PEX11D – Peroxisomal membrane protein 11D in Arabidopsis thaliana

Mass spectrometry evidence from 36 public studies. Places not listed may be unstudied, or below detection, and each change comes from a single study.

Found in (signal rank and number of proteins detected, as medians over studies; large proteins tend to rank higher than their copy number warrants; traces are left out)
- seedling (Arabidopsis thaliana with Actinacidiphila bryophytorum) — rank 610 of 2400 (1 study)
- seedling (Arabidopsis thaliana with Actinacidiphila cocklensis) — rank 670 of 2400 (1 study)
- whole plant — rank 1000 of 4600 (5 studies, 580 to 2400)
- shoot — rank 1200 of 4400 (5 studies, 810 to 3700)
- seedling — rank 1200 of 3800 (12 studies, middle half 990 to 1600)
- rosette — rank 1500 of 4600 (2 studies, 1200 to 1800)
- cell suspension culture — rank 1700 of 4800 (1 study)
- leaf — rank 1400 of 2800 (7 studies, 590 to 2700)
- seed — rank 2500 of 7800 (1 study)
- leaf epidermis — rank 2500 of 3700 (1 study)

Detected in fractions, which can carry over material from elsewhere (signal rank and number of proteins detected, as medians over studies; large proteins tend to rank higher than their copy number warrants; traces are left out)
- chloroplasts — rank 100 of 3700 (1 study)
- shoot, thylakoids — rank 340 of 2600 (1 study)
- leaf, thylakoid membranes — rank 490 of 2000 (1 study)

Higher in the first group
- imbibed (48 h) vs after-ripened seeds, monosomal fraction — seeds of Arabidopsis thaliana accession Col-0 — 9.8x (n=3)
- 72 h white light vs 0 h (etiolated) — whole seedlings of Arabidopsis thaliana Col-0 grown 3 days in the dark — 2.2x (n=3)
- 96 h white light vs 0 h (etiolated) — whole seedlings of Arabidopsis thaliana Col-0 grown 3 days in the dark — 2.4x (n=3)
- light-grown vs dark-grown — Arabidopsis thaliana cell suspension cultures — 1.7x (n=4)
- carbon starvation vs control with carbon — Arabidopsis thaliana Col-0 plants — 1.7x (n=4)
- carbon starvation vs control with carbon, in atg5 knockout — Arabidopsis thaliana plants — 2.1x (n=4)
- carbon starvation vs control with carbon, in atg7 knockout — Arabidopsis thaliana plants — 1.9x (n=4)
- carbon starvation vs control with carbon, in atg8 nine-gene mutant — Arabidopsis thaliana plants — 1.5x (n=4)

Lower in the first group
- Cvi-0 vs Col-0, imbibed seeds, monosomal fraction — seeds of Arabidopsis thaliana accession Cvi-0 vs seeds of Arabidopsis thaliana accession Col-0 — 2.9x (n=3)
- Cvi-0 vs Col-0, imbibed seeds, polysomal fraction — seeds of Arabidopsis thaliana accession Cvi-0 vs seeds of Arabidopsis thaliana accession Col-0 — 2.3x (n=3)
- clpc1 mutant vs wild type — seedlings of Arabidopsis thaliana Col-0 — 1.6x (n=3)
- lincomycin vs untreated, in Col-0 — 6-day-old Arabidopsis thaliana Col-0 seedlings — 3.4x (n=3)
- lincomycin vs untreated, in gun1-102 mutant — 6-day-old Arabidopsis thaliana gun1-102 mutant seedlings — 3.8x (n=3)
- var1-1 mutant vs wild type, under cold stress at 12 °C — whole Arabidopsis thaliana plants — 3.6x (n=3)
- nitrogen starvation vs control with nitrogen — Arabidopsis thaliana Col-0 plants — 2.5x (n=4)
- nitrogen starvation vs control with nitrogen, in atg7 knockout — Arabidopsis thaliana plants — 1.8x (n=4)